## Homo sapiens CBLN4, Cerebellin-4

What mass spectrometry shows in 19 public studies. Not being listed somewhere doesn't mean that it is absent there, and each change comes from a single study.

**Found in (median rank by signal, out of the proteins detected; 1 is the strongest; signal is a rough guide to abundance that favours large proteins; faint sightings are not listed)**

- cerebrospinal fluid [rank 470 of 920 (13 studies, middle half 380 to 560)]
- cerebral cortex [rank 3400 of 5600 (1 study)]
- prefrontal cortex [rank 5900 of 8500 (1 study)]

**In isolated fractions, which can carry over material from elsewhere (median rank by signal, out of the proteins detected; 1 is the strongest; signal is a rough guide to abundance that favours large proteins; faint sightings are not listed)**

- blood plasma, perchloric acid-soluble fraction [rank 140 of 660 (1 study)]

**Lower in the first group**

- COVID-19 patients vs healthy controls — high-abundance-protein-depleted serum from adult humans — 1.9x (n=7)
- Alzheimer's disease vs control — human cerebrospinal fluid — 1.7x (n=15)
- day 15 of differentiation vs day 0, wild type — human LUHMES cells differentiated towards neurons in culture — 3.5x (n=3)
- retinoic acid in 10% FBS for 6 days vs undifferentiated — human SH-SY5Y neuroblastoma cells — 1.7x (n=3)
- retinoic acid then retinoic acid plus TPA in 10% FBS for 6 days vs undifferentiated — human SH-SY5Y neuroblastoma cells — 1.7x (n=3)